# puf6 (Pumilio homology domain family member 6), Schizosaccharomyces pombe

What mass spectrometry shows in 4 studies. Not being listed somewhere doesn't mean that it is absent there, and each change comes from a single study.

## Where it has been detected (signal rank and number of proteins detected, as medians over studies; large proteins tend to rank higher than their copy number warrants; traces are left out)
cultured cells: #950 of 2400 (3 studies, 840 to 1400)

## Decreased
phosphate-free medium for 4 h vs before starvation — Schizosaccharomyces pombe whole-cell lysates — 1.4-fold
phosphate-free medium for 8 h vs before starvation — Schizosaccharomyces pombe whole-cell lysates — 1.7-fold
phosphate-free medium for 12 h vs before starvation — Schizosaccharomyces pombe whole-cell lysates — 1.7-fold
phosphate-free medium for 24 h vs before starvation — Schizosaccharomyces pombe whole-cell lysates — 1.7-fold